# TG 16:0_32:2

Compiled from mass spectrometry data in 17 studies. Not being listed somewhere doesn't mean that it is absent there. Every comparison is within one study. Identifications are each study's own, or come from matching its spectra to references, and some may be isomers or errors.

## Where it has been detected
- blood plasma (Homo sapiens) | 4 studies
- liver (Mus musculus) | 2 studies
- blood serum (Bos taurus) | 1 study
- melanoma xenograft tumor (Homo sapiens with Mus musculus) | 1 study
- blood serum (Homo sapiens) | 1 study
- adipose stem cells (Homo sapiens) | 1 study
- umbilical cord blood plasma (Homo sapiens) | 1 study
- MCF-7 cells (Homo sapiens) | 1 study
- T-47D cells (Homo sapiens) | 1 study
- A549 cells (Homo sapiens) | 1 study
- T3M4 cells (Homo sapiens) | 1 study
- bone marrow-derived macrophages (Mus musculus) | 1 study
- liver tumor (Mus musculus) | 1 study
- blood plasma (Mus musculus) | 1 study
- white adipose tissue (Myotis lucifugus) | 1 study

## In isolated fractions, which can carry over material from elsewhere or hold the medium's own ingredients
- SH-SY5Y cells, endolysosomes (Homo sapiens) | 1 study

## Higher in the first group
- long-chain triglyceride ketogenic diet vs control diet — plasma of mice bearing WM3000 human melanoma xenografts — 2.9-fold (n=12)
- LCT-MCT ketogenic diet vs control diet — plasma of mice bearing WM3000 human melanoma xenografts — 2.7-fold (n=12)
- long-chain triglyceride ketogenic diet vs control diet — plasma of mice bearing WM47 human melanoma xenografts — 3.2-fold (n=7)
- acetylated LDL preload vs untreated — bone marrow-derived macrophages from male C57BL/6J mice — 43-fold (n=4)
- TLR2 ligand (48 h) vs untreated — bone marrow-derived macrophages from male C57BL/6J mice — 4.9-fold (n=4)
- TLR3 ligand (48 h) vs untreated — bone marrow-derived macrophages from male C57BL/6J mice — 22-fold (n=4)
- TLR4 ligand (48 h) vs untreated — bone marrow-derived macrophages from male C57BL/6J mice — 73-fold (n=4); this study has 7 more such comparisons
- TLR2 ligand (24 h) vs untreated — bone marrow-derived macrophages differentiated in culture from C57BL/6J mice — 2.8-fold (n=4)
- TLR7 ligand (24 h) vs untreated — bone marrow-derived macrophages differentiated in culture from C57BL/6J mice — 3-fold (n=4)
- TLR9 ligand (24 h) vs untreated — bone marrow-derived macrophages differentiated in culture from C57BL/6J mice — 3.1-fold (n=4)
- TLR2 ligand (48 h) vs untreated — bone marrow-derived macrophages differentiated in culture from C57BL/6J mice — 7.3-fold (n=4); this study has 4 more such comparisons
- TLR2 ligand (48 h) vs untreated — bone marrow-derived macrophages from C57BL/6J mice — 6.8-fold (n=4)
- TLR3 ligand (48 h) vs untreated — bone marrow-derived macrophages from C57BL/6J mice — 25-fold (n=4)
- TLR4 ligand (48 h) vs untreated — bone marrow-derived macrophages from C57BL/6J mice — 22-fold (n=4)
- TLR7 ligand (48 h) vs untreated — bone marrow-derived macrophages from C57BL/6J mice — 32-fold (n=4); this study has 2 more such comparisons
- interferon-gamma vs untreated — bone marrow-derived macrophages from C57BL/6J mice, wild-type — 2.3-fold (n=4)
- TLR3 ligand vs untreated — bone marrow-derived macrophages from C57BL/6J mice, wild-type — 5.7-fold (n=4)
- TLR4 ligand vs untreated — bone marrow-derived macrophages from C57BL/6J mice, wild-type — 7.5-fold (n=4)
- TLR4 ligand plus interferon-gamma vs untreated — bone marrow-derived macrophages from C57BL/6J mice, wild-type — 29-fold (n=4); this study has 3 more such comparisons
- high fat diet vs control diet, both PBS injected — liver of adult male C57BL/6N mice — 3.7-fold (n=4)
- giredestrant (2 days) vs DMSO — human MCF-7 breast cancer cells — 1.6-fold (n=4)
- giredestrant plus palbociclib (7 days) vs DMSO — human MCF-7 breast cancer cells — 2-fold (n=4)

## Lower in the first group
- palbociclib (200 nM, 7 days) vs DMSO — human T-47D breast cancer cells — 1.5-fold (n=4)
- giredestrant plus palbociclib (7 days) vs DMSO — human T-47D breast cancer cells — 2.4-fold (n=4)